## Urgcp, Up-regulator of cell proliferation in Mus musculus [Q5NCI0]

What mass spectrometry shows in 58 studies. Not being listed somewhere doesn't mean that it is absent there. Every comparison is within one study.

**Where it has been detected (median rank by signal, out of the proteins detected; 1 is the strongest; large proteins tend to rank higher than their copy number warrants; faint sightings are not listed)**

  Hepa 1-6 cells	#2700 of 6100 (2 studies, 2200 to 3300)
  cortical GFP-negative cells	#2500 of 4700 (1 study)
  activated CD4+ T cells	#2800 of 4800 (1 study)
  soleus muscle	#2800 of 4800 (1 study)
  retina	#3600 of 7300 (1 study)
  brown adipose tissue	#4000 of 7900 (1 study)
  B16-F10 cells	#3900 of 7400 (1 study)
  subcutaneous adipose tissue	#4300 of 8700 (1 study)
  visceral adipose tissue	#4400 of 8700 (1 study)
  hippocampal neurons	#4200 of 8000 (1 study)
  heart left ventricle	#3400 of 5100 (2 studies, 3200 to 3600)
  colon	#4500 of 8700 (2 studies, 3000 to 6000)
  glomeruli	#4800 of 9700 (1 study)
  cortical astrocytes	#3900 of 6500 (1 study)
  midbrain	#3500 of 5100 (1 study)
  striatum	#4100 of 7000 (2 studies, 3500 to 4600)
  MH22a cells	#3900 of 6300 (1 study)
  ML-1 cells	#4200 of 7100 (1 study)
  ileum	#3900 of 6100 (1 study)
  liver	#4400 of 7400 (7 studies, 3600 to 6200)
  Th2 cells	#4300 of 7200 (2 studies, 4100 to 4600)
  Th17 cells	#4100 of 6000 (1 study)
  brain	#4900 of 8500 (4 studies, 3900 to 6300)
  adipose tissue	#4300 of 6500 (1 study)
  fibroblasts	#4800 of 7900 (1 study)
  cortical neurons	#5000 of 8600 (1 study)
  IMG microglial cells	#5100 of 8300 (1 study)
  stomach	#5000 of 7700 (1 study)
  embryo head	#4900 of 7400 (1 study)
  thalamus	#5500 of 8800 (1 study)
  C2C12 cells	#5000 of 7200 (1 study)
  embryonic fibroblasts	#5200 of 7700 (5 studies, 3900 to 5900)
  bone marrow-derived macrophages	#5400 of 7800 (3 studies, 4000 to 5500)
  intestine	#5500 of 8000 (1 study)
  kidney	#6400 of 11000 (1 study)

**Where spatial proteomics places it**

  cytoplasm	liver

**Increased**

  B cells purified from lymph nodes of adult C57BL/6 mice; anti-CD40 + IL-4 (40 h) vs naive: 2.1x (n=3)
  B cells purified from lymph nodes of adult C57BL/6 mice; anti-IgM (40 h) vs naive: 2.4x (n=3)
  B cells purified from lymph nodes of adult C57BL/6 mice; anti-IgM + anti-CD40 (40 h) vs naive: 3.4x (n=3)
  B cells purified from lymph nodes of adult C57BL/6 mice; anti-IgM + anti-CD40 + IL-4 (40 h) vs naive: 2.7x (n=3)
  B cells purified from lymph nodes of adult C57BL/6 mice; anti-IgM + IL-4 (40 h) vs naive: 3.1x (n=3)
  primary CD4+ T cells from mice transduced with an empty vector; CD3/CD28 activation for 48 h vs non-stimulated, empty vector: 1.9x (n=4)
  CD8+ T cells from wild-type mice; CD3/CD28 stimulation for 48 h vs not stimulated, Foxk1 knockout: 2.1x (n=4)
  cytoplasmic fraction of livers from 3-month-old C57BL/6 mice; hepatocyte-specific Atg7 knockout vs control: 1.8x

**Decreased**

  EpCAM+ colonic epithelial cells sorted from distal colon of C57BL/6 mice; wild-type C. rodentium-attached cells (6 dpi) vs uninfected: 1.5x (n=3)
  EpCAM+ colonic epithelial cells sorted from distal colon of C57BL/6 mice; CRM12 C. rodentium-attached cells (6 dpi) vs uninfected: 1.6x (n=3)
  spleen of C57BL/6J mice; 4 weeks vs 1 week of age: 1.6x (n=10)

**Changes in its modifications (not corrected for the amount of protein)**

  S829 phosphorylation (Q5NCI0): 3T3-L1 adipocytes differentiated in culture from fibroblasts; insulin stimulation vs no insulin, both untreated: 1.8x higher (n=4)
  S829 phosphorylation (Q5NCI0): mouse 3T3-L1 adipocytes differentiated in culture; insulin (100 nM, 10 min) vs no insulin, in control cells: 1.8x higher (n=6)
  S829 phosphorylation (Q5NCI0): mouse 3T3-L1 adipocytes differentiated in culture; chronic insulin vs untreated, both insulin-stimulated: 3.1x lower (n=4)
  S829 phosphorylation (Q5NCI0): mouse 3T3-L1 adipocytes differentiated in culture; TNF vs untreated, both insulin-stimulated: 2.3x lower (n=4)